dsbG Thiol:disulfide interchange protein DsbG in Escherichia coli [P77202]

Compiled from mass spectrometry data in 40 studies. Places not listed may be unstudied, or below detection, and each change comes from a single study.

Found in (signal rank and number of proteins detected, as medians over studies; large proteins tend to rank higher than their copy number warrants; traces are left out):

* cultured cells (Escherichia coli with Escherichia virus T7) [no. 1200 of 2700 (1 study)]
* cultured cells [no. 1100 of 2100 (33 studies, middle half 910 to 1200)]
* biofilm [no. 1200 of 2100 (2 studies, 1100 to 1200)]
* cultured cells (Escherichia coli with Escherichia phage hildybeyeler) [no. 1600 of 2400 (1 study)]

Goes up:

* aerobic vs anaerobic growth, wild type, in uropathogenic Escherichia coli CFT073 cells grown in MOPS glucose minimal medium: 1.6-fold (n=3)
* 90 min outgrowth vs stationary phase (0 min), in Escherichia coli K-12 cells growing in LB: 2.3-fold (n=2)

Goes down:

* nitroxoline-resistant mutant M1 vs wild type, in Escherichia coli ATCC 25922 grown to early stationary phase in Mueller-Hinton broth: 1.8-fold (n=4)
* 5x rnpA49 amplification vs rnpA49 parent, both at 40 C, in Escherichia coli K-12 MG1655 cultures: 1.4-fold (n=2)
* stationary phase (22 h) vs exponential phase (3 h), in Escherichia coli BLR(DE3) cells grown in Luria Bertani broth: 4.4-fold (n=5)